Title: C55A6.7 (DeHydrogenases, Short chain) in Caenorhabditis elegans

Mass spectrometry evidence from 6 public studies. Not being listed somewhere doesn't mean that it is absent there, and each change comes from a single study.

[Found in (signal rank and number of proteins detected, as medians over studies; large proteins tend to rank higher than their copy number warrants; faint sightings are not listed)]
dauer larva  rank 1500 of 3100 (1 study)
larva  rank 2100 of 3300 (1 study)
whole animal  rank 2600 of 4300 (1 study)

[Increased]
added Sip1 vs no added chaperone — insoluble fraction of lysate from non-synchronized hsp-17 deletion Caenorhabditis elegans heated at 37 °C — 3.1x (n=4)
daf-2(e1370) vs wild type, both at day 15 of adulthood — whole adult C. elegans worms — quantified only in daf-2 day 15 (n=4)

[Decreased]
L3 larvae (exiting dauer) vs dauer larvae — whole daf-2(e1370) mutant Caenorhabditis elegans larvae — 2.6x (n=3)
added Sip1 vs no added chaperone — soluble fraction of lysate from non-synchronized hsp-17 deletion Caenorhabditis elegans heated at 37 °C — 1.7x (n=4)
adult day 12 vs adult day 2, both control RNAi — whole adult Caenorhabditis elegans worms fed E. coli HT115 — 1.9x (n=5)
cisplatin (300 ug/ml, 6 h) vs untreated — 1-day-old adult Caenorhabditis elegans wild-type worms — 1.3x (n=4)
cisplatin (300 ug/ml, 6 h) vs untreated, in sek-1 mutants — 1-day-old adult Caenorhabditis elegans sek-1 mutant worms — 1.5x (n=4)